Title: 2'-Deoxycytidine

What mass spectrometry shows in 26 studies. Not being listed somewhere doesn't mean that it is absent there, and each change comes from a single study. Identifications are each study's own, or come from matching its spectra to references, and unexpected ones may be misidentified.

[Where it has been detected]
- blood plasma (Mus musculus) [3 studies]
- cecal contents (Mus musculus) [3 studies]
- breast cancer cell lines (Homo sapiens) [2 studies]
- kidney cancer cell lines (Homo sapiens) [2 studies]
- liver cancer cell lines (Homo sapiens) [2 studies]
- prostate cancer cell lines (Homo sapiens) [2 studies]
- left ventricle (Homo sapiens) [2 studies]
- cecum (Mus musculus) [2 studies]
- larva (Danio rerio) [1 study]
- autonomic ganglia cancer cell lines (Homo sapiens) [1 study]
- biliary tract cancer cell lines (Homo sapiens) [1 study]
- bone cancer cell lines (Homo sapiens) [1 study]
- central nervous system cancer cell lines (Homo sapiens) [1 study]
- endometrium cancer cell lines (Homo sapiens) [1 study]
- haematopoietic and lymphoid cancer cell lines (Homo sapiens) [1 study]
- large intestine cancer cell lines (Homo sapiens) [1 study]
- lung cancer cell lines (Homo sapiens) [1 study]
- esophagus cancer cell lines (Homo sapiens) [1 study]
- ovary cancer cell lines (Homo sapiens) [1 study]
- pancreas cancer cell lines (Homo sapiens) [1 study]
- pleura cancer cell lines (Homo sapiens) [1 study]
- skin cancer cell lines (Homo sapiens) [1 study]
- soft tissue cancer cell lines (Homo sapiens) [1 study]
- stomach cancer cell lines (Homo sapiens) [1 study]
- thyroid cancer cells (Homo sapiens) [1 study]
- upper aerodigestive tract cancer cell lines (Homo sapiens) [1 study]
- urinary tract cancer cells (Homo sapiens) [1 study]
- AML cell lines (Homo sapiens) [1 study]
- B-cell lymphoma cell lines (Homo sapiens) [1 study]
- CML cell lines (Homo sapiens) [1 study]
- Ewing sarcoma cell lines (Homo sapiens) [1 study]
- T-cell lymphoma cell lines (Homo sapiens) [1 study]
- chondrosarcoma cell lines (Homo sapiens) [1 study]
- colorectal cancer cell lines (Homo sapiens) [1 study]
- endometrial cancer cell lines (Homo sapiens) [1 study]
- esophageal cancer cell lines (Homo sapiens) [1 study]
- glioma cells (Homo sapiens) [1 study]
- NSCLC cell lines (Homo sapiens) [1 study]
- small cell lung cancer cells (Homo sapiens) [1 study]
- Burkitt lymphoma cell lines (Homo sapiens) [1 study]
- diffuse large B-cell lymphoma cell lines (Homo sapiens) [1 study]
- Hodgkin lymphoma cell lines (Homo sapiens) [1 study]
- medulloblastoma cell lines (Homo sapiens) [1 study]
- melanoma cell lines (Homo sapiens) [1 study]
- mesothelioma cell lines (Homo sapiens) [1 study]
- multiple myeloma cells (Homo sapiens) [1 study]
- neuroblastoma cell lines (Homo sapiens) [1 study]
- osteosarcoma cell lines (Homo sapiens) [1 study]
- ovarian cancer cell lines (Homo sapiens) [1 study]
- pancreatic cancer cell lines (Homo sapiens) [1 study]
- fibroblasts (Homo sapiens) [1 study]
- feces (Homo sapiens) [1 study]
- intestinal lumen (Homo sapiens) [1 study]
- stool (Homo sapiens) [1 study]
- hypothalamus (Mus musculus) [1 study]
- nucleus accumbens (Mus musculus) [1 study]
- skeletal muscle (Mus musculus) [1 study]
- soft tissue sarcoma (Mus musculus) [1 study]
- blood plasma (Mus musculus with Plasmodium chabaudi) [1 study]
- cecum (Mus musculus with Escherichia coli) [1 study]
- spleen B cells (Mus musculus) [1 study]
- bone marrow-derived macrophages (Mus musculus) [1 study]
- cecal contents (Mus musculus with Eggerthella lenta) [1 study]
- large intestine contents (Mus musculus) [1 study]
- large intestine contents (Mus musculus with Eggerthella lenta) [1 study]
- small intestine contents (Mus musculus) [1 study]
- small intestine contents (Mus musculus with Eggerthella lenta) [1 study]
- blood serum (Mus musculus) [1 study]
- colon mucosa (Mus musculus) [1 study]
- feces (Mus musculus) [1 study]
- blood plasma (Rattus norvegicus) [1 study]
- tadpole (Xenopus tropicalis) [1 study]
- tail (Xenopus tropicalis) [1 study]
- feces (microbial community with Homo sapiens) [1 study]

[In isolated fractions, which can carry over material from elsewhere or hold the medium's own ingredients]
- culture medium (Homo sapiens) [1 study]
- cultured cells, culture medium (Veillonella parvula) [1 study]

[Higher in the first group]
- Plasmodium chabaudi infection vs uninfected, in plasma of female NZO/HILtJ mice: 1.7x (n=10)
- ampicillin vs vehicle, both with mock gavage, in cecum tissue of 8-week-old female C57BL/6J mice: 2.6x (n=5)
- CID661578 (10 µM, 24 h) vs DMSO, in whole 5 dpf zebrafish larvae (pools of 10): 2x (n=6)
- ischemic cardiomyopathy vs donor, males, in left ventricular myocardium of human hearts: 3.9x (n=7)
- dilated cardiomyopathy vs donor, males, in left ventricular myocardium of human hearts: 2.1x (n=7)

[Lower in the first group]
- LPS priming and ATP stimulation vs untreated, in bone marrow-derived macrophages from mice, cultured with L929-conditioned medium: 5.5x (n=4)
- medium conditioned 24 h by pulmonary artery smooth muscle cells vs fresh growth medium, in complete vascular smooth muscle cell growth medium vs complete vascular smooth muscle cell growth medium, not exposed to cells: 26x (n=3)